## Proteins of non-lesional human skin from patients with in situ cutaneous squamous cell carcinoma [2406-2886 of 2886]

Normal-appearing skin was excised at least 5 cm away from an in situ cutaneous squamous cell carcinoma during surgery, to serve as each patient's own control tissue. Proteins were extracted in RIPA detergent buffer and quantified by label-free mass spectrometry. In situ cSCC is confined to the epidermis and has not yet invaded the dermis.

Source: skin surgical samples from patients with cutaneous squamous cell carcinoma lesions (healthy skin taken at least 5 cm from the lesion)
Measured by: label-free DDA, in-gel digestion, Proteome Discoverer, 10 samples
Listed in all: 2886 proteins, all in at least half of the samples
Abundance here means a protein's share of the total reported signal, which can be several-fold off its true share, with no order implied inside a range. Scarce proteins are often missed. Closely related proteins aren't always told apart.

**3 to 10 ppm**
Lysophosphatidylserine lipase ABHD12 (ABHD12); Arf-GAP with coiled-coil, ANK repeat and PH domain-containing protein 2 (ACAP2); Acyl-coenzyme A synthetase ACSM3, mitochondrial (ACSM3); Acyl-coenzyme A synthetase ACSM6, mitochondrial (ACSM6); Beta-actin-like protein 2 (ACTBL2); Disintegrin and metalloproteinase domain-containing protein 10 (ADAM10); Protein argonaute-1 (AGO1); Aldo-keto reductase family 1 member D1 (AKR1D1); Armadillo repeat-containing protein 10 (ARMC10); Activating signal cointegrator 1 complex subunit 3 (ASCC3); Ubiquitin-like modifier-activating enzyme ATG7 (ATG7); V-type proton ATPase subunit C 1 (ATP6V1C1); BAG family molecular chaperone regulator 3 (BAG3); D-beta-hydroxybutyrate dehydrogenase, mitochondrial (BDH1); Ribosome biogenesis protein BOP1 (BOP1).
Bisphosphoglycerate mutase (BPGM); ADP-ribosyl cyclase/cyclic ADP-ribose hydrolase 2 (BST1); Calcium-binding protein 39-like (CAB39L); Calcium/calmodulin-dependent protein kinase (CAMK2G); Cathelicidin antimicrobial peptide (CAMP); Coiled-coil domain-containing protein 80 (CCDC80); T-cell surface glycoprotein CD1a (CD1A); Cadherin-11 (CDH11); Ceramide synthase 3 (CERS3); Cilia- and flagella-associated protein 20 (CFAP20); Citramalyl-CoA lyase, mitochondrial (CLYBL); Calponin-3 (CNN3); COMM domain-containing protein 10 (COMMD10); Carboxypeptidase D (CPD); Carboxypeptidase Z (CPZ).
Beta-catenin-like protein 1 (CTNNBL1); Cytochrome b-245 chaperone 1 (CYBC1); Cytochrome P450 20A1 (CYP20A1); DAZ-associated protein 1 (DAZAP1); DDRGK domain-containing protein 1 (DDRGK1); Probable ATP-dependent RNA helicase DDX27 (DDX27); RNA helicase (DDX46); Dehydrogenase/reductase SDR family member 11 (DHRS11); Disco-interacting protein 2 homolog B (DIP2B); Dolichol-phosphate mannosyltransferase subunit 3 (DPM3); Dystonin (DST); Transmembrane 9 superfamily member (E9PSI1); Selenocysteine-specific elongation factor (EEFSEC); Translation initiation factor eIF2B subunit beta (EIF2B2); Translation initiation factor eIF2B subunit epsilon (EIF2B5).
Very long chain fatty acid elongase 1 (ELOVL1); Elongator complex protein 3 (ELP3); Exosome complex component RRP42 (EXOSC7); Protein FAM98C (FAM98C); F-box only protein 7 (FBXO7); Peptidylprolyl isomerase (FKBP11); Flavin-containing monooxygenase 5 (FMO5); Synaptic functional regulator FMR1 (FMR1); FYVE and coiled-coil domain-containing protein 1 (FYCO1); GTPase-activating protein and VPS9 domain-containing protein 1 (GAPVD1); PDZ domain-containing protein GIPC1 (GIPC1); Glycerol kinase 3 (GK3); Glyoxylate reductase 1 homolog (GLYR1); Glia maturation factor gamma (GMFG); Dihydroxyacetone phosphate acyltransferase (GNPAT).
Gephyrin (GPHN); GRIP1-associated protein 1 (GRIPAP1); 5'-deoxynucleotidase HDDC2 (HDDC2); HEAT repeat-containing protein 1 (HEATR1); HLA class II histocompatibility antigen, DP beta 1 chain (HLA-DPB1); HCLS1-binding protein 3 (HS1BP3); Interferon-induced 35 kDa protein (IFI35); Antiviral innate immune response effector IFIT1 (IFIT1); Immunoglobulin lambda variable 9-49 (IGLV9-49); NF-kappa-B essential modulator (IKBKG); Importin-4 (IPO4); Immunity-related GTPase family Q protein (IRGQ); Integrin alpha-2 (ITGA2); Inter-alpha-trypsin inhibitor heavy chain H3 (ITIH3); Importin subunit alpha-5 (KPNA1).
Keratin, type I cytoskeletal 28 (KRT28); Keratin, type I cuticular Ha3-II (KRT33B); Keratin, type II cuticular Hb6 (KRT86); HCG1811249, isoform CRA_e (LAMA3); Inner nuclear membrane protein Man1 (LEMD3); Leucine-rich repeat-containing protein 1 (LRRC1); Protein mago nashi homolog 2 (MAGOHB); Alpha-mannosidase 2 (MAN2A1); Mitogen-activated protein kinase kinase kinase 20 (MAP3K20); Mitogen-activated protein kinase 13 (MAPK13); Matrix metalloproteinase-14 (MMP14); Matrix metalloproteinase-9 (MMP9); MMS19 nucleotide excision repair protein homolog (MMS19); 39S ribosomal protein L39, mitochondrial (MRPL39); Large ribosomal subunit protein mL44 (MRPL44).
Small ribosomal subunit protein mS35 (MRPS35); Metaxin-1 (MTX1); Myosin light chain 1/3, skeletal muscle isoform (MYL1); Unconventional myosin-Ig (MYO1G); Neutrophil cytosol factor 4 (NCF4); NADH dehydrogenase [ubiquinone] 1 beta subcomplex subunit 8, mitochondrial (NDUFB8); NADH dehydrogenase [ubiquinone] 1 subunit C2 (NDUFC2); N-terminal Xaa-Pro-Lys N-methyltransferase 1 (NTMT1); Nucleoporin p54 (NUP54); 2'-5'-oligoadenylate synthase 2 (OAS2); Sister chromatid cohesion protein PDS5 homolog B (PDS5B); p53 apoptosis effector related to PMP-22 (PERP); Phosphorylase b kinase regulatory subunit beta (PHKB); Phosphatidylinositol transfer protein alpha isoform (PITPNA); Procollagen-lysine,2-oxoglutarate 5-dioxygenase 1 (PLOD1).
Multifunctional procollagen lysine hydroxylase and glycosyltransferase LH3 (PLOD3); Pinin (PNN); Polyribonucleotide nucleotidyltransferase 1, mitochondrial (PNPT1); Serine/threonine-protein phosphatase 4 regulatory subunit 1 (PPP4R1); cAMP-dependent protein kinase (PRKACB); Periaxin (PRX); 26S proteasome non-ATPase regulatory subunit 10 (PSMD10); 26S proteasome non-ATPase regulatory subunit 9 (PSMD9); Polypyrimidine tract-binding protein 3 (PTBP3); Microsomal prostaglandin E synthase 2 (PTGES2); Pyrroline-5-carboxylate reductase 3 (PYCR3); Ras-related protein Rab-12 (RAB12); Ras-related protein Rab-31 (RAB31); RNA-binding protein 14 (RBM14); Chaperone Ric-8A (RIC8A).
60S ribosomal protein L32 (RPL32); RUN and FYVE domain-containing protein 1 (RUFY1); Seryl-tRNA synthetase (SARS2); Secretory carrier-associated membrane protein 1 (SCAMP1); Protein transport protein Sec24A (SEC24A); Protein transport protein Sec24B (SEC24B); Protein sel-1 homolog 1 (SEL1L); Splicing factor 1 (SF1); Long-chain fatty acid transport protein 1 (SLC27A1); Solute carrier family 2, facilitated glucose transporter member 14 (SLC2A14); WD40 repeat-containing protein SMU1 (SMU1); Protein-lysine N-trimethyltransferase SMYD5 (SMYD5); Vinexin (SORBS3); Osteonectin (SPARC); Signal recognition particle 14 kDa protein (SRP14).
Serine/arginine repetitive matrix protein 1 (SRRM1); Serine/arginine-rich-splicing factor 11 (SRSF11); Serine/arginine-rich splicing factor 5 (SRSF5); Double-stranded RNA-binding protein Staufen homolog 1 (STAU1); Serine/threonine-protein kinase 10 (STK10); Sulfotransferase 1A4 (SULT1A4); Sushi domain-containing protein 2 (SUSD2); Synaptotagmin-like protein 1 (SYTL1); Transcription elongation regulator 1 (TCERG1); THO complex subunit 2 (THOC2); Tight junction protein ZO-1 (TJP1); Protein O-mannosyl-transferase TMTC3 (TMTC3); Tenascin (TNC); Tenascin-X (TNXB); Tripartite motif-containing protein 16 (TRIM16).
E3 ubiquitin-protein ligase TRIM21 (TRIM21); Thiosulfate:glutathione sulfurtransferase (TSTD1); Tetratricopeptide repeat protein 38 (TTC38); Ubiquitin-protein ligase E3C (UBE3C); Ubiquilin-2 (UBQLN2); Ubiquitin carboxyl-terminal hydrolase 39 (USP39); Ubiquitin carboxyl-terminal hydrolase 47 (USP47); Vacuolar protein-sorting-associated protein 25 (VPS25); Vacuolar protein sorting-associated protein 26B (VPS26B); Vacuolar protein sorting-associated protein 26C (VPS26C); Vacuolar protein sorting-associated protein 52 homolog (VPS52); von Willebrand factor A domain-containing protein 8 (VWA8); WASH complex subunit 4 (WASHC4); WD repeat and FYVE domain-containing protein 1 (WDFY1); Xanthine dehydrogenase/oxidase (XDH).
Zinc finger RNA-binding protein (ZFR); Zymogen granule protein 16 homolog B (ZG16B).

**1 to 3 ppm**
Alanyl-tRNA editing protein Aarsd1 (AARSD1); Glucosylceramide transporter ABCA12 (ABCA12); Mitochondrial potassium channel ATP-binding subunit (ABCB8); ATP-binding cassette sub-family F member 3 (ABCF3); Long-chain-fatty-acid--CoA ligase 3 (ACSL3); Long-chain-fatty-acid--CoA ligase 4 (ACSL4); Long-chain-fatty-acid--CoA ligase 5 (ACSL5); Actin-like protein 6A (ACTL6A); Acylphosphatase (ACYP1); ADP-ribosylhydrolase ARH1 (ADPRH); Activator of 90 kDa heat shock protein ATPase homolog 1 (AHSA1); Arachidonate 12-lipoxygenase, 12R-type (ALOX12B); Anoctamin-10 (ANO10); AP-1 complex subunit gamma-like 2 (AP1G2); AP-1 complex subunit mu-2 (AP1M2); Amyloid beta A4 precursor protein-binding family B member 1-interacting protein (APBB1IP); Apolipoprotein L2 (APOL2); Rho GTPase-activating protein 4 (ARHGAP4); Rho GTPase-activating protein 45 (ARHGAP45); Lipid droplet-regulating VLDL assembly factor AUP1 (AUP1); Beta-1,4-galactosyltransferase 1 (B4GALT1); Protein bicaudal D homolog 2 (BICD2); Golgi-resident adenosine 3',5'-bisphosphate 3'-phosphatase (BPNT2); Transcription factor BTF3 (BTF3); Carbonic anhydrase (CA12); Calcium-regulated heat-stable protein 1 (CARHSP1); Parafibromin (CDC73); Cyclin-dependent kinase 5 (CDK5); Complement factor H-related protein 2 (CFHR2); Cofilin-2 (CFL2).
Chitinase-3-like protein 1 (CHI3L1); Cytosolic iron-sulfur assembly component 2B (CIAO2B); Creatine kinase S-type, mitochondrial (CKMT2); Chloride intracellular channel protein 6 (CLIC6); CCR4-NOT transcription complex subunit 7 (CNOT7); Collagen alpha-1(XXVIII) chain (COL28A1); Collagen alpha-5(VI) chain (COL6A5); COMM domain-containing protein 3 (COMMD3); Coatomer subunit gamma-2 (COPG2); Probable carboxypeptidase X1 (CPXM1); C-reactive protein (CRP); Chondroitin sulfate proteoglycan 4 (CSPG4); Catenin alpha-2 (CTNNA2); Coxsackievirus and adenovirus receptor (CXADR); C-X-C motif chemokine 13 (CXCL13); Ultra-long-chain fatty acid omega-hydroxylase (CYP4F22); Differentially expressed in FDCP 6 homolog (DEF6); DNA fragmentation factor subunit alpha (DFFA); Dual oxidase 1 (DUOX1); Dysferlin (DYSF); Elongation factor-like GTPase 1 (EFL1); Ephrin-B1 (EFNB1); EH domain-containing protein 3 (EHD3); Engulfment and cell motility protein 1 (ELMO1); Engulfment and cell motility protein 2 (ELMO2); Endoglin (ENG); Band 4.1-like protein 1 (EPB41L1); Band 4.1-like protein 3 (EPB41L3); Epithelial cell adhesion molecule (EPCAM); Ephrin type-B receptor 3 (EPHB3).
Epidermal growth factor receptor kinase substrate 8 (EPS8); Prolyl endopeptidase FAP (FAP); F-box only protein 2 (FBXO2); Four and a half LIM domains protein 2 (FHL2); FH1/FH2 domain-containing protein 1 (FHOD1); FAD synthase (FLAD1); Protein furry homolog-like (FRYL); pre-rRNA 2'-O-ribose RNA methyltransferase FTSJ3 (FTSJ3); UDP-glucose 4-epimerase (GALE); Guanylate-binding protein 6 (GBP6); Glomulin (GLMN); Glycosyltransferase 8 domain-containing protein 1 (GLT8D1); Glia maturation factor beta (GMFB); Guanine nucleotide-binding protein G(o) subunit alpha (GNAO1); Phosphatidylinositol-glycan-specific phospholipase D (GPLD1); Alanine aminotransferase 2 (GPT2); Glutathione peroxidase (GPX8); Progranulin (GRN); Glutamate-rich WD repeat-containing protein 1 (GRWD1); General transcription factor 3C polypeptide 4 (GTF3C4); Histone H1.1 (H1-1); Histone H1.4 (H1-4); HBS1-like protein (HBS1L); Haloacid dehalogenase-like hydrolase domain-containing 5 (HDHD5); E3 ubiquitin-protein ligase HECTD1 (HECTD1); Hepatocyte growth factor-regulated tyrosine kinase substrate (HGS); Hydroxymethylglutaryl-CoA synthase, mitochondrial (HMGCS2); Protein Hook homolog 3 (HOOK3); 11-beta-hydroxysteroid dehydrogenase type 2 (HSD11B2); 17-beta-hydroxysteroid dehydrogenase type 2 (HSD17B2).
10 kDa heat shock protein, mitochondrial (HSPE1-MOB4); Immunoglobulin heavy variable 1-69 (IGHV1-69); Immunoglobulin kappa variable 1-17 (IGKV1-17); Protein Red (IK); Pro-interleukin-16 (IL16); U3 small nucleolar ribonucleoprotein protein IMP3 (IMP3); Inositol polyphosphate 1-phosphatase (INPP1); Isochorismatase domain-containing protein 2 (ISOC2); Integrin beta (ITGB5); Inositol 1,4,5-trisphosphate-gated calcium channel ITPR2 (ITPR2); BTB/POZ domain-containing protein KCTD1 (KCTD1); Lysine-specific histone demethylase 1A (KDM1A); Kinesin-like protein (KIF5C); Kinesin light chain 3 (KLC3); Kallikrein-8 (KLK8); Importin subunit alpha-1 (KPNA2); Importin subunit alpha-7 (KPNA6); Serine beta-lactamase-like protein LACTB, mitochondrial (LACTB); Laminin subunit beta-3 (LAMB3); LanC-like protein 2 (LANCL2); Lysocardiolipin acyltransferase 1 (LCLAT1); Probable D-lactate dehydrogenase, mitochondrial (LDHD); Lymphocyte-specific protein 1 (LSP1); Luc7-like protein 3 (LUC7L3); Protein mab-21-like 4 (MAB21L4); MAM domain-containing protein 2 (MAMDC2); Microtubule-associated protein 1A (MAP1A); Mitochondrial antiviral-signaling protein (MAVS); MTOR-associated protein MEAK7 (MEAK7); Mitofusin-2 (MFN2).
GATOR2 complex protein MIOS (MIOS); Methylthioribose-1-phosphate isomerase (MRI1); Large ribosomal subunit protein mL38 (MRPL38); Large ribosomal subunit protein mL49 (MRPL49); 28S ribosomal protein S18b, mitochondrial (MRPS18B); 28S ribosomal protein S27, mitochondrial (MRPS27); 28S ribosomal protein S7, mitochondrial (MRPS7); Formyltetrahydrofolate synthetase (MTHFD1L); Serine/threonine-protein kinase mTOR (MTOR); Interferon-induced GTP-binding protein Mx2 (MX2); RCR-type E3 ubiquitin transferase (MYCBP2); Unconventional myosin-If (MYO1F); Unconventional myosin-Va (MYO5A); Marginal zone B- and B1-cell-specific protein (MZB1); Gamma-soluble NSF attachment protein (NAPG); Nicalin (NCLN); U8 snoRNA-decapping enzyme (NUDT16); Nuclear pore complex protein Nup153 (NUP153); Nuclear pore complex protein Nup88 (NUP88); Opioid growth factor receptor (OGFR); UDP-N-acetylglucosamine--peptide N-acetylglucosaminyltransferase 110 kDa subunit (OGT); Olfactomedin-4 (OLFM4); Oxysterol-binding protein (OSBPL2); Prolyl 3-hydroxylase 3 (P3H3); Prolyl 4-hydroxylase subunit alpha-2 (P4HA2); Phosphofurin acidic cluster sorting protein 1 (PACS1); Protein kinase C and casein kinase substrate in neurons protein 3 (PACSIN3); Protein mono-ADP-ribosyltransferase PARP9 (PARP9); Protein PAXX (PAXX); Propanoyl-CoA:carbon dioxide ligase subunit alpha (PCCA).
28 kDa heat- and acid-stable phosphoprotein (PDAP1); [Pyruvate dehydrogenase (acetyl-transferring)] kinase isozyme 1, mitochondrial (PDK1); Pescadillo homolog (PES1); Peroxisomal membrane protein PEX14 (PEX14); Phosphoinositide 3-kinase regulatory subunit 4 (PIK3R4); Cytosolic phospholipase A2 zeta (PLA2G4F); 1-phosphatidylinositol 4,5-bisphosphate phosphodiesterase beta-4 (PLCB4); DNA-directed RNA polymerase II subunit RPB1 (POLR2A); Serum paraoxonase/lactonase 3 (PON3); Amidophosphoribosyltransferase (PPAT); Protein phosphatase 1 regulatory subunit 14B (PPP1R14B); Protein phosphatase 1 regulatory subunit 21 (PPP1R21); Serine/threonine-protein phosphatase 2A 65 kDa regulatory subunit A beta isoform (PPP2R1B); Serine/threonine-protein phosphatase (PPP3CB); Serine/threonine-protein phosphatase (PPP5C); cAMP-dependent protein kinase type II-beta regulatory subunit (PRKAR2B); Presenilin (PSEN1); Proteasome subunit beta type-10 (PSMB10); Focal adhesion kinase 1 (PTK2); Queuine tRNA-ribosyltransferase catalytic subunit 1 (QTRT1); Ras-related protein Rab-4A (RAB4A); Ras-related protein Rab-4B (RAB4B); Ras-related protein Rab-6D (RAB6D); Rab-like protein 6 (RABL6); Ral GTPase-activating protein subunit beta (RALGAPB); Ras-related protein Rap-1A (RAP1A); RNA-binding protein 25 (RBM25); E3 ubiquitin-protein ligase RBX1 (RBX1); Retinol dehydrogenase 10 (RDH10); 2-iminobutanoate/2-iminopropanoate deaminase (RIDA).
Required for meiotic nuclear division protein 1 homolog (RMND1); E3 ubiquitin-protein ligase RNF170 (RNF170); mRNA (guanine-N(7))-methyltransferase (RNMT); Replication protein A 14 kDa subunit (RPA3); Ribosomal protein S6 kinase alpha-1 (RPS6KA1); Ribonucleoside-diphosphate reductase large subunit (RRM1); Reticulon-1 (RTN1); Scaffold attachment factor B2 (SAFB2); N-terminal kinase-like protein (SCYL1); Syndecan-4 (SDC4); Syntenin-2 (SDCBP2); Stromal cell-derived factor 2-like protein 1 (SDF2L1); Signal peptidase complex catalytic subunit SEC11C (SEC11C); Protein transport protein sec16 (SEC16A); Protein transport protein Sec24D (SEC24D); Septin-6 (SEPTIN6); Splicing factor 3B subunit 6 (SF3B6); Shootin-1 (SHTN1); Superkiller complex protein 2 (SKIC2); Monocarboxylate transporter 2 (SLC16A7); Neutral amino acid transporter A (SLC1A4); Solute carrier family 25 member 35 (SLC25A35); Acetyl-coenzyme A transporter 1 (SLC33A1); Adenosine 3'-phospho 5'-phosphosulfate transporter 1 (SLC35B2); Schlafen family member 5 (SLFN5); U5 small nuclear ribonucleoprotein 40 kDa protein (SNRNP40); Protein spinster homolog 1 (SPNS1); Cornifin-A (SPRR1A); Signal transducer and activator of transcription (STAT5A); Signal transducer and activator of transcription 5B (STAT5B).
Serine/threonine-protein kinase 3 (STK3); Striatin-interacting protein 1 (STRIP1); Striatin (STRN); Syntaxin-8 (STX8); Tyrosine-protein kinase SYK (SYK); Symplekin (SYMPK); Synaptopodin-2 (SYNPO2); TATA-binding protein-associated factor 2N (TAF15); Threonine--tRNA ligase, mitochondrial (TARS2); F-box-like/WD repeat-containing protein TBL1XR1 (TBL1XR1); Transducin beta-like protein 3 (TBL3); Transcription elongation factor A protein 1 (TCEA1); Testis-expressed protein 10 (TEX10); Protein-glutamine gamma-glutamyltransferase 5 (TGM5); THO complex subunit 1 (THOC1); THO complex subunit 6 (THOC6); Mitochondrial import inner membrane translocase subunit TIM50 (TIMM50); TLC domain-containing protein 4 (TLCD4); Transmembrane protein 214 (TMEM214); Transmembrane protein 40 (TMEM40); TP53-binding protein 1 (TP53BP1); Trophoblast glycoprotein (TPBG); Tumor protein p63-regulated gene 1-like protein (TPRG1L); Trafficking protein particle complex subunit 5 (TRAPPC5); Three prime repair exonuclease 2 (TREX2); E3 ubiquitin-protein ligase TRIP12 (TRIP12); Alpha-taxilin (TXLNA); Ubiquitin-conjugating enzyme E2 G1 (UBE2G1); Ubiquitin conjugation factor E4 B (UBE4B); Uridine 5'-monophosphate synthase (UMPS).
Ubiquitin carboxyl-terminal hydrolase 24 (USP24); Vacuolar protein sorting-associated protein 51 homolog (VPS51); WD repeat-containing protein 82 (WDR82); Exportin-5 (XPO5); Zinc finger CCCH domain-containing protein 15 (ZC3H15); Zinc finger CCCH-type antiviral protein 1 (ZC3HAV1).

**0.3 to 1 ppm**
Polyunsaturated fatty acid lipoxygenase ALOX15 (ALOX15); Caveolae-associated protein 2 (CAVIN2); Cytidine deaminase (CDA); Cysteine sulfinic acid decarboxylase (CSAD); Cullin-4A (CUL4A); ATP-dependent RNA helicase DDX39A (DDX39A); EMILIN-2 (EMILIN2); Epidermal growth factor receptor kinase substrate 8-like protein 1 (EPS8L1); Constitutive coactivator of PPAR-gamma-like protein 2 (FAM120C).
Protein FAM83C (FAM83C); Peptidyl-prolyl cis-trans isomerase FKBP7 (FKBP7); Gap junction beta-2 protein (GJB2); Glycerol-3-phosphate acyltransferase 1, mitochondrial (GPAM); Gasdermin-E (GSDME); General transcription factor IIE subunit 1 (GTF2E1); Histone acetyltransferase type B catalytic subunit (HAT1); HLA class II histocompatibility antigen, DQ alpha 1 chain (HLA-DQA1); GTPase HRas (HRAS).
Immunoglobulin heavy constant delta (IGHD); Immunoglobulin superfamily member 3 (IGSF3); Inositol-trisphosphate 3-kinase C (ITPKC); Volume-regulated anion channel subunit LRRC8A (LRRC8A); Large subunit GTPase 1 homolog (LSG1); Lysosomal alpha-mannosidase (MAN2B1); Melanoma inhibitory activity protein 2 (MIA2); Neutrophil collagenase (MMP8); DNA mismatch repair protein Msh6 (MSH6).
Unconventional myosin-Ie (MYO1E); Putative neutrophil cytosol factor 1C (NCF1C); 5'-nucleotidase (NT5C3A); Nuclear pore glycoprotein p62 (NUP62); Bifunctional 3'-phosphoadenosine 5'-phosphosulfate synthase 2 (PAPSS2); PDZ and LIM domain protein 3 (PDLIM3); Polymeric immunoglobulin receptor (PIGR); Podocalyxin (PODXL); DNA polymerase (POLD1).
Serine/threonine-protein kinase PRP4 homolog (PRP4K); Periodic tryptophan protein 2 homolog (PWP2); Peroxidasin homolog (PXDN); Ras-related protein Rab-27A (RAB27A); Ras-related protein Rab-5A (RAB5A); RasGAP-activating-like protein 1 (RASAL1); Replication factor C subunit 3 (RFC3); Reticulon-4 (RTN4); Sterile alpha motif domain-containing protein 9 (SAMD9).
SR-related and CTD-associated factor 4 (SCAF4); Ethanolaminephosphotransferase 1 (SELENOI); Actin-histidine N-methyltransferase (SETD3); Sex hormone-binding globulin (SHBG); Monocarboxylate transporter 4 (SLC16A3); Mitochondrial dicarboxylate carrier (SLC25A10); Solute carrier family 27 (Fatty acid transporter), member 3, isoform CRA_d (SLC27A3); Mothers against decapentaplegic homolog 2 (SMAD2); Mothers against decapentaplegic homolog 3 (SMAD3).
Serine/arginine-rich-splicing factor 4 (SRSF4); DNA topoisomerase 2-alpha (TOP2A); Ubiquitin-associated protein 2-like (UBAP2L); WD repeat-containing protein 11 (WDR11); 5'-3' exoribonuclease 1 (XRN1); Zinc finger protein 185 (ZNF185).

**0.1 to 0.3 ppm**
Cytochrome P450 4F2 (CYP4F2); Dedicator of cytokinesis protein 10 (DOCK10); Endothelin-converting enzyme 1 (ECE1); General transcription factor 3C polypeptide 5 (GTF3C5); Kallikrein-13 (KLK13); Mitogen-activated protein kinase 8 (MAPK8); Rab11 family-interacting protein 1 (RAB11FIP1); Mitochondrial glutathione transporter SLC25A40 (SLC25A40).